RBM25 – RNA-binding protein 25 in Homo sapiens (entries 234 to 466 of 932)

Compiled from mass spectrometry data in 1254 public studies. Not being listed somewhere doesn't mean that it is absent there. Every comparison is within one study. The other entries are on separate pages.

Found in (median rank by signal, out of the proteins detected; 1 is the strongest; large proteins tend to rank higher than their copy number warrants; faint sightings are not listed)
- PL-21 cells; rank 970 of 5700 (1 study)
- SW48 cells; rank 750 of 3400 (1 study)
- SeAx cells; rank 760 of 3500 (1 study)
- retinal pigment epithelium; rank 1100 of 7100 (1 study)
- SW480 cells; rank 1100 of 6700 (8 studies, middle half 660 to 1300)
- PSN1 cells; rank 1200 of 8900 (1 study)
- LS174T cells; rank 890 of 4700 (2 studies, 730 to 1100)
- Kasumi-1 cells; rank 870 of 4500 (3 studies, 780 to 880)
- ME-1 cells; rank 990 of 5800 (1 study)
- Caco-2 cells; rank 950 of 5200 (5 studies, 680 to 2300)
- CD34+ bone marrow cells; rank 840 of 4100 (1 study)
- iPSC-derived cardiomyocytes; rank 1000 of 6000 (7 studies, 580 to 2000)
- H1688 cells; rank 620 of 2200 (1 study)
- adipose-derived stem cells; rank 740 of 3100 (1 study)
- PC-3 and PC-3M cells; rank 680 of 2600 (1 study)
- QBI-293 cells; rank 1100 of 7000 (1 study)
- LNCaP AI cells; rank 1100 of 6700 (1 study)
- hematopoietic stem cells; rank 790 of 3500 (1 study)
- P12-ICHIKAWA cells; rank 780 of 3300 (1 study)
- AMO-1 cells; rank 840 of 3900 (2 studies, 500 to 1200)
- LNCaP cells; rank 950 of 5000 (8 studies, middle half 830 to 1300)
- RPMI-8226 cells; rank 940 of 4900 (3 studies, 610 to 1000)
- tumor pericytes; rank 1000 of 5600 (1 study)
- fibroblasts; rank 1000 of 5700 (6 studies, 660 to 3100)
- epidermal keratinocytes; rank 790 of 3400 (2 studies, 620 to 960)
- KARPAS-45 cells; rank 790 of 3400 (1 study)
- NB1 cells; rank 1200 of 8300 (2 studies, 890 to 1600)
- A549 cells (Homo sapiens with Severe acute respiratory syndrome coronavirus 2); rank 870 of 4100 (4 studies, 470 to 1300)
- NCI-H2030 cells; rank 1000 of 5600 (2 studies, 880 to 1200)
- A431 cells; rank 1100 of 6200 (4 studies, 460 to 2800)
- BxPC-3 cells; rank 790 of 3300 (3 studies, 790 to 860)
- MRC-5 cells; rank 940 of 4700 (2 studies, 870 to 1000)
- MOLT-16 cells; rank 800 of 3400 (1 study)
- colorectal cancer organoids; rank 1100 of 6200 (3 studies, 960 to 2200)
- 143B cells; rank 930 of 4500 (1 study)
- HSB-2 cells; rank 800 of 3300 (1 study)
- BeWo b30 cells; rank 880 of 4000 (1 study)
- PeTa cells; rank 840 of 3700 (1 study)
- iPSC-derived podocytes; rank 810 of 3400 (1 study)
- A549-ACE2 cells (Homo sapiens with Severe acute respiratory syndrome-related coronavirus); rank 1000 of 5700 (1 study)
- HaCaT cells; rank 870 of 3900 (7 studies, 580 to 1300)
- OVCAR-3 cells; rank 1200 of 7300 (3 studies, 770 to 1500)
- DKFZ-BT66 cells; rank 1100 of 5700 (1 study)
- LOUCY cells; rank 850 of 3600 (1 study)
- H4 neuroglioma cells; rank 830 of 3500 (1 study)
- fibroblasts (Homo sapiens with human cytomegalovirus); rank 1100 of 6600 (1 study)
- iPSC-derived cardiomyocyte differentiation culture; rank 930 of 4400 (1 study)
- DU145 cells; rank 1100 of 6200 (2 studies)
- LN-18 cells; rank 670 of 2300 (1 study)
- cerebral organoids; rank 1000 of 5400 (9 studies, middle half 890 to 1100)
- A549 cells; rank 1100 of 6200 (29 studies, middle half 830 to 1400)
- HEK293T cells (Homo sapiens with Human immunodeficiency virus 1); rank 420 of 880 (1 study)
- CD8+ CAR-T cells; rank 1100 of 6400 (1 study)
- RPTEC/TERT1 cells; rank 820 of 3300 (2 studies, 750 to 890)
- CD4+ T cells; rank 1000 of 5200 (4 studies, 480 to 1500)
- MDA-MB-231 cells; rank 920 of 4200 (39 studies, middle half 660 to 1200)
- epidermis; rank 730 of 2600 (1 study)
- HCCLM3 cells; rank 1100 of 5800 (1 study)
- Ewing sarcoma xenograft tumors (Homo sapiens with Mus musculus); rank 1100 of 5600 (1 study)
- HEL cells; rank 1100 of 5500 (1 study)
- A1847 cells; rank 940 of 4400 (1 study)
- umbilical vein endothelial cells; rank 1000 of 5400 (5 studies, 720 to 1600)
- GAMG cells; rank 1200 of 7000 (2 studies, 930 to 1500)
- SK-MEL-2 cells; rank 1200 of 6600 (1 study)
- pelvis bone marrow; rank 1100 of 5500 (1 study)
- THP-1 cells; rank 960 of 4400 (19 studies, middle half 760 to 1100)
- luminal progenitor cells; rank 1100 of 5800 (1 study)
- H4 cells; rank 1000 of 5100 (1 study)
- HPNE cells; rank 1000 of 4900 (1 study)
- UPMD2 cells; rank 810 of 3200 (1 study)
- A-498 cells; rank 1100 of 5300 (2 studies, 840 to 1300)
- NB4 cells; rank 1000 of 4900 (2 studies, 830 to 1200)
- T24 cells; rank 960 of 4400 (4 studies, 580 to 1600)
- thymus; rank 800 of 3100 (1 study)
- glioblastoma cells; rank 1200 of 6400 (5 studies, 850 to 3200)
- skin tumor; rank 1200 of 6500 (1 study)
- SKM-1 cells; rank 1100 of 6000 (1 study)
- kidney cortex; rank 460 of 960 (1 study)
- Ramos cells; rank 990 of 4500 (5 studies, 840 to 1300)
- chronic lymphocytic leukemia cells; rank 910 of 3800 (3 studies, 650 to 1100)
- BPH1 cells; rank 590 of 1600 (1 study)
- Huh7 cells (Homo sapiens with SARS coronavirus); rank 1200 of 6500 (1 study)
- SGBS preadipocytes; rank 760 of 2600 (1 study)
- cervical squamous cell carcinoma cells; rank 1200 of 6300 (1 study)
- MV4-11 cells; rank 1200 of 6300 (6 studies, 760 to 2400)
- NCI-H23 cells; rank 1100 of 5400 (2 studies, 1000 to 1200)
- HFFF2 cells; rank 1200 of 6700 (1 study)
- tumor; rank 1200 of 6200 (1 study)
- SW1990 cells; rank 1300 of 7000 (1 study)
- K562 cells; rank 1200 of 5900 (23 studies, middle half 980 to 1700)
- CCRF-CEM cells; rank 910 of 3600 (1 study)
- NT2-D1 cells; rank 1000 of 4800 (1 study)
- HepG2 cells; rank 1200 of 5800 (21 studies, middle half 820 to 1400)
- SUIT-2 cells; rank 750 of 2500 (1 study)
- T cells; rank 920 of 3700 (7 studies, 600 to 1600)
- CuFi-5 cells; rank 920 of 3700 (1 study)
- bone marrow; rank 940 of 3800 (2 studies, 780 to 1100)
- U251 cells; rank 1100 of 5400 (3 studies, 1000 to 1700)
- myoblasts; rank 880 of 3400 (1 study)
- urothelial tumor cells; rank 930 of 3700 (1 study)
- midbrain organoids; rank 1000 of 4400 (2 studies, 860 to 1100)
- UM-UC-3 cells; rank 980 of 4100 (2 studies, 760 to 1200)
- ACH-3P cells; rank 780 of 2600 (1 study)
- diffuse intrinsic pontine glioma cells; rank 780 of 2600 (1 study)
- SW1463 cells; rank 1400 of 8600 (1 study)
- PEER cells; rank 900 of 3400 (1 study)
- bladder cancer cell lines; rank 1100 of 4900 (1 study)
- pluripotent stem cells; rank 1200 of 5600 (1 study)
- A431/CCKBR cells; rank 920 of 3500 (1 study)
- osteosarcoma cells; rank 1300 of 7100 (1 study)
- WM239A cells; rank 1300 of 7200 (1 study)
- myoblasts (Homo sapiens with Zika virus); rank 900 of 3300 (1 study)
- EBC-1 cells; rank 1100 of 5000 (2 studies, 760 to 1400)
- HT-1080 cells; rank 1100 of 5000 (5 studies, 490 to 2000)
- MOLM-13 cells; rank 1100 of 4800 (4 studies, 840 to 1500)
- HBEC3-KT cells; rank 1100 of 4600 (1 study)
- THP-1 macrophages (Homo sapiens with Vaccinia virus); rank 1300 of 7200 (1 study)
- valve interstitial cells; rank 1400 of 7600 (1 study)
- spleen; rank 900 of 3200 (1 study)
- low-grade serous ovarian carcinoma cell lines; rank 1200 of 5500 (1 study)
- HLE-B3 cells; rank 1100 of 4600 (1 study)
- HEK293 Flp-In cells; rank 1500 of 8400 (1 study)
- choroid plexus organoids; rank 1300 of 6300 (1 study)
- skeletal muscle organoids; rank 480 of 920 (1 study)
- HepAD38 cells; rank 1000 of 4400 (1 study)
- RD cells; rank 1400 of 7700 (2 studies, 980 to 1800)
- A375 cells; rank 1200 of 5900 (14 studies, middle half 1000 to 1600)
- stem cell-derived cardiomyocyte aggregates; rank 1000 of 4000 (1 study)
- colon organoids; rank 920 of 3300 (3 studies, 260 to 1100)
- H1792 cells; rank 850 of 2900 (1 study)
- SNU-423 cells; rank 1300 of 6600 (1 study)
- BJ-5ta cells; rank 1300 of 6400 (1 study)
- SK-N-SH cells; rank 920 of 3300 (1 study)
- SKOV3-IP1 cells; rank 1300 of 6300 (1 study)
- low-density neutrophils; rank 910 of 3200 (1 study)
- PLB-985 cells; rank 1200 of 5900 (1 study)
- hTERT-BJ-5ta fibroblasts; rank 770 of 2300 (1 study)
- neuroblastoma cells; rank 830 of 2700 (2 studies, 580 to 1100)
- enteroids; rank 1300 of 6300 (1 study)
- BT40 cells; rank 1100 of 4600 (1 study)
- brain microvascular endothelial cells; rank 1100 of 4900 (5 studies, 1000 to 1500)
- transplanted colon organoids; rank 1100 of 4700 (1 study)
- ovarian tumor; rank 1400 of 7300 (3 studies, 1300 to 2000)
- liver sinusoidal endothelial cells; rank 1300 of 6800 (1 study)
- iPSC-derived neurons; rank 1300 of 6800 (6 studies, 920 to 2800)
- PC-3 cells; rank 1200 of 5800 (10 studies, middle half 770 to 1400)
- SK-N-SH cells (Homo sapiens with West Nile virus); rank 920 of 3200 (1 study)
- Ewing sarcoma cells; rank 1400 of 7300 (1 study)
- SK-BR-3 cells; rank 1200 of 5600 (3 studies, 590 to 1200)
- Panc-1 cells; rank 1200 of 5900 (7 studies, 850 to 2300)
- UPMM3 cells; rank 930 of 3200 (1 study)
- pancreatic duct-like organoids; rank 1200 of 5200 (2 studies, 630 to 1700)
- LPS141 cells; rank 1300 of 6600 (1 study)
- JSQ-3 cells; rank 940 of 3300 (1 study)
- H1299 cells; rank 1400 of 7300 (3 studies, 860 to 2400)
- HUVEC; rank 1300 of 6500 (5 studies, 1100 to 1700)
- Huh1 cells; rank 1300 of 5900 (2 studies, 630 to 1900)
- CD8+ T cells; rank 810 of 2400 (2 studies, 720 to 900)
- Huh7 xenograft tumor (Homo sapiens with Mus musculus); rank 1100 of 4400 (1 study)
- naive B cells; rank 960 of 3300 (2 studies, 830 to 1100)
- mobilized peripheral blood CD34+ cells; rank 1500 of 8300 (1 study)
- tonsil; rank 1200 of 5000 (1 study)
- Burkitt lymphoma tumor; rank 1200 of 4900 (1 study)
- RPE1 cells; rank 1000 of 3800 (4 studies, 490 to 1400)
- SiHa cells (Homo sapiens with Human papillomavirus type 16); rank 1100 of 3900 (1 study)
- HPDE cells; rank 850 of 2500 (1 study)
- RCC4 cells; rank 1300 of 6300 (1 study)
- 786-O cells; rank 740 of 1900 (2 studies, 500 to 980)
- 92-1 cells; rank 920 of 2900 (1 study)
- JHOC-5 cells; rank 1400 of 6900 (2 studies, 920 to 1900)
- oral squamous cell carcinoma; rank 1200 of 4600 (1 study)
- bronchial epithelial cells (Homo sapiens with Severe acute respiratory syndrome-related coronavirus); rank 1300 of 5400 (1 study)
- SK-N-SH cells (Homo sapiens with Japanese encephalitis virus); rank 960 of 3200 (1 study)
- HPB-ALL cells; rank 980 of 3200 (1 study)
- placenta barrier model; rank 1400 of 7000 (1 study)
- PL45 cells; rank 860 of 2500 (1 study)
- HMC3 cells; rank 1600 of 8100 (2 studies, 870 to 2200)
- LN-229 cells; rank 780 of 2000 (2 studies, 720 to 840)
- BT-20 cells; rank 1400 of 6000 (2 studies, 600 to 2100)
- SK-MEL-28 cells; rank 1500 of 7000 (2 studies, 1300 to 1600)
- ventricular zone; rank 890 of 2600 (1 study)
- limbal epithelial stem cells; rank 1100 of 4100 (1 study)
- THP-1 macrophages; rank 1200 of 4800 (9 studies, middle half 1100 to 1400)
- Ishikawa cells; rank 1300 of 5400 (2 studies, 640 to 1900)
- MM.1S cells; rank 1300 of 5600 (8 studies, middle half 1100 to 1600)
- endothelial cells; rank 920 of 2700 (2 studies, 590 to 1200)
- leukemic stem/progenitor cells; rank 1600 of 7800 (1 study)
- HPAC cells; rank 1200 of 4300 (2 studies, 890 to 1400)
- cancer-associated fibroblasts; rank 1500 of 6700 (2 studies, 1300 to 1700)
- bronchial epithelial cells (Homo sapiens with Severe acute respiratory syndrome coronavirus 2); rank 1300 of 5400 (1 study)
- THP-1 cells (Homo sapiens with Mycobacterium marinum); rank 990 of 3100 (1 study)
- regulatory T cells; rank 1000 of 3100 (1 study)
- epithelial cells; rank 960 of 2900 (1 study)
- CD3+ T cells; rank 1000 of 3100 (1 study)
- coronary artery endothelial cells; rank 1200 of 4700 (3 studies, 1200 to 1300)
- T47D cells; rank 1200 of 4300 (8 studies, middle half 690 to 1400)
- SK-OV-3 cells; rank 1200 of 4400 (4 studies, 660 to 2000)
- NCI-H292 cells; rank 1400 of 6000 (1 study)
- metastatic tumor; rank 830 of 2100 (1 study)
- monocytes; rank 990 of 3000 (3 studies, 890 to 1200)
- vertebra bone marrow; rank 1300 of 5400 (1 study)
- trophoblast stem cells; rank 1300 of 5200 (2 studies, 1000 to 1600)
- brain endothelial cells; rank 1700 of 8500 (1 study)
- cortical organoids; rank 1300 of 4900 (4 studies, 1100 to 1400)
- glioma stem cells; rank 1500 of 7000 (3 studies, 700 to 2000)
- pancreas; rank 1100 of 3600 (6 studies, 700 to 1700)
- trophectoderm stem cells; rank 1000 of 3000 (1 study)
- conventional CD4+ T cells; rank 1000 of 3000 (1 study)
- dermal microvascular endothelial cells; rank 1500 of 6700 (2 studies, 750 to 2300)
- HK-2 cells; rank 1200 of 4600 (2 studies, 1000 to 1500)
- HL-60 cells; rank 1300 of 5400 (5 studies, 1100 to 2000)
- testis; rank 1400 of 5700 (1 study)
- MEG-01 cells; rank 1600 of 7300 (2 studies, 1400 to 1700)
- AC16 cells; rank 1500 of 6500 (2 studies, 1300 to 1700)
- BE(2)-C cells; rank 1400 of 5400 (2 studies, 540 to 2200)
- granulosa cells; rank 1200 of 4000 (4 studies, 960 to 1500)
- WM-266-4 cells; rank 920 of 2500 (1 study)
- astrocytes; rank 1200 of 4000 (3 studies, 880 to 2100)
- KM12C cells; rank 1500 of 6800 (1 study)
- Flp-In 293 cells; rank 1600 of 7700 (1 study)
- SK-N-BE(2) cells; rank 1500 of 6600 (2 studies, 650 to 2400)
- ChiPS4 cells; rank 1200 of 3900 (1 study)
- intestinal epithelial cell monolayers; rank 1400 of 5500 (1 study)
- melanoma; rank 1600 of 7300 (3 studies, 1400 to 2200)
- Caki-2 cells; rank 1100 of 3300 (1 study)
- NCI-H660 cells; rank 1800 of 9500 (1 study)
- SU-DIPGXIII cells; rank 960 of 2600 (1 study)
- giant cell tumor of bone cells; rank 1600 of 7000 (1 study)
- OSU-CLL cells; rank 550 of 840 (1 study)
- kidney organoids; rank 1200 of 3800 (2 studies, 1100 to 1200)
- pancreatic tumor epithelium; rank 1100 of 3200 (1 study)
- aortic endothelial cells; rank 1500 of 6100 (2 studies, 1200 to 1800)
- cortical plate; rank 960 of 2600 (1 study)